# Proteome of mock-infected human monocyte-derived mature dendritic cells at 8 hours [1-226 of 3846]

Blood monocytes were turned into dendritic cells in culture with GM-CSF and IL-4, then matured with a cocktail of IL-1β, IL-6, TNF-α and prostaglandin E2. These mature dendritic cells were mock-infected and harvested 8 hours later as the uninfected reference for herpes simplex virus infections. Whole-cell lysates were analysed by label-free mass spectrometry.

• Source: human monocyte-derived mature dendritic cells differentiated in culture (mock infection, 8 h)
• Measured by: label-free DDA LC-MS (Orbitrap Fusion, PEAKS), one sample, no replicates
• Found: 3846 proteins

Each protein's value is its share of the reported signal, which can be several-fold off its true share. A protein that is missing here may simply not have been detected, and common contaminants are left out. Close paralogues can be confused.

• TXN  4.1%
• EEF1A1  2%
• S100A9  1.7%
• ENO1  1.4%
• S100A8  1.4%
• GAPDH  1.3%
• PFN1  1.2%
• CFL1  1.1%
• FSCN1  1%
• TGM2  1%
• LCP1  0.92%
• FABP5  0.87%
• PKM  0.86%
• B2M  0.79%
• SH3BGRL3  0.7%
• CSTB  0.69%
• LGALS1  0.64%
• PPIA  0.62%
• RPS27A  0.61%
• TPI1  0.61%
• PGD  0.59%
• TUBB  0.56%
• CAP1  0.53%
• YWHAZ  0.52%
• COTL1  0.51%
• ALDOA  0.5%
• GSTP1  0.45%
• CALR  0.45%
• HSPA8  0.45%
• TAGLN2  0.41%
• TKT  0.4%
• PGK1  0.39%
• HSP90AB1  0.38%
• MYH9  0.37%
• FBP1  0.36%
• MARCKS  0.35%
• ACTR3  0.34%
• AHNAK  0.34%
• CAPG  0.34%
• PDIA3  0.33%
• ANXA2  0.32%
• ALOX15  0.32%
• PGAM1  0.31%
• YWHAQ  0.31%
• FBP2  0.3%
• LSP1  0.29%
• DBI  0.29%
• CRIP1  0.29%
• HNRNPA2B1  0.29%
• CALM2  0.28%
• TALDO1  0.27%
• ATP5F1B  0.27%
• HSPA5  0.27%
• S100A11  0.27%
• HSP90AA1  0.27%
• ANXA5  0.26%
• WARS1  0.26%
• MYL6  0.26%
• H2BC13  0.26%
• HSPA1B  0.26%
• G6PD  0.26%
• ARHGDIB  0.26%
• PRDX1  0.25%
• WDR1  0.24%
• FKBP1A  0.24%
• S100A4  0.23%
• TPM4  0.23%
• S100A10  0.23%
• ANXA6  0.23%
• PSAP  0.22%
• DKFZp686J1372  0.22%
• ANXA1  0.22%
• LGALS3  0.22%
• HSP90B1  0.22%
• HNRNPA1  0.21%
• ZYX  0.21%
• FABP4  0.21%
• DPYSL2  0.21%
• CLIC1  0.19%
• HSPD1  0.19%
• EEF2  0.19%
• ACTR2  0.19%
• GNAI2  0.19%
• LDHA  0.18%
• HLA-DRA  0.18%
• PCBP1  0.18%
• ATP5F1A  0.18%
• MSN  0.18%
• YWHAG  0.18%
• RAD21  0.17%
• LASP1  0.17%
• MYL12A  0.17%
• P4HB  0.17%
• PDIA6  0.16%
• CAPZA1  0.16%
• TYMP  0.16%
• AP3B1  0.16%
• ARPC1B  0.16%
• CORO1A  0.16%
• RNH1  0.15%
• RPLP2  0.15%
• BASP1  0.15%
• YWHAE  0.15%
• MDH2  0.15%
• TRAF1  0.14%
• CD44  0.14%
• PSME2  0.14%
• CUL4B  0.14%
• ARPC4  0.14%
• GDI2  0.14%
• FERMT3  0.14%
• CANX  0.14%
• EIF5A  0.14%
• HNRNPA3  0.14%
• IDH1  0.13%
• ARPC5  0.13%
• RAN  0.13%
• GPI  0.13%
• HNRNPU  0.13%
• HNRNPC  0.13%
• ARPC2  0.13%
• HMGB1  0.13%
• SLC25A3  0.13%
• ARPC3  0.13%
• VIM  0.13%
• RPSA  0.13%
• CDC42  0.13%
• VCP  0.12%
• OSTF1  0.12%
• PPIB  0.12%
• LRPPRC  0.12%
• CAPZB  0.12%
• PEBP1  0.12%
• SOD2  0.12%
• ARHGDIA  0.12%
• PRDX3  0.11%
• ALDOC  0.11%
• HLA-DPA1  0.11%
• PARK7  0.11%
• ALDH2  0.11%
• SET  0.11%
• F13A1  0.11%
• CLTC  0.11%
• PEA15  0.11%
• MRC1  0.11%
• SERPINB1  0.11%
• BLVRB  0.11%
• HNRNPD  0.11%
• SUB1  0.11%
• ANXA11  0.1%
• UTRN  0.1%
• EEF1B2  0.1%
• PSME1  0.1%
• ANP32A  0.1%
• EEF1G  0.1%
• IFI30  0.1%
• SAMHD1  0.1%
• GSTO1  0.1%
• PRDX6  0.099%
• CKB  0.099%
• ASAH1  0.098%
• CAT  0.097%
• CAPNS1  0.096%
• RAB7A  0.094%
• UBA1  0.094%
• GLIPR2  0.094%
• PTGES3  0.093%
• HNRNPK  0.093%
• CYRIB  0.093%
• HCLS1  0.093%
• HSPA9  0.092%
• NCCRP1  0.092%
• HSPB1  0.092%
• TUBB4B  0.092%
• MGLL  0.091%
• ATP6V1A  0.091%
• GNB1  0.091%
• NAA15  0.09%
• RAB11B  0.089%
• LDHB  0.088%
• LAP3  0.088%
• PRKCSH  0.088%
• ANPEP  0.088%
• PSMA5  0.087%
• RPS3  0.086%
• PLEK  0.084%
• MARCKSL1  0.082%
• PDIA4  0.081%
• LY75  0.081%
• SLC25A5  0.08%
• RAC2  0.08%
• YWHAB  0.08%
• IDO1  0.079%
• CTSS  0.079%
• JPT1  0.079%
• TLN1  0.078%
• CD1B  0.078%
• RAC1  0.078%
• VAT1  0.078%
• HLA-DQB1  0.077%
• GLUD1  0.077%
• PDXK  0.076%
• SND1  0.076%
• HNRNPAB  0.075%
• ERP29  0.074%
• DHX57  0.074%
• RHOG  0.074%
• EIF4A1  0.073%
• GNB2  0.072%
• GANAB  0.071%
• ILF3  0.071%
• H4C1  0.071%
• MIF  0.071%
• DDOST  0.071%
• ANXA7  0.07%
• LAMP3  0.07%
• CAPZA2  0.07%
• YWHAH  0.07%
• NPC2  0.069%
• SH3BGRL  0.069%
• IL4I1  0.069%
• CD274  0.069%
• PRDX5  0.068%
• RPS7  0.067%
• DLD  0.067%
• SQOR  0.067%

Fascin, a marker of mature dendritic cells, ranks high, alongside S100A8 and S100A9, transglutaminase 2 and ALOX15, the last of which IL-4 induces in monocyte-derived cells. Glycolytic enzymes, cofilin, profilin and thioredoxin make up much of the rest of the top of the list.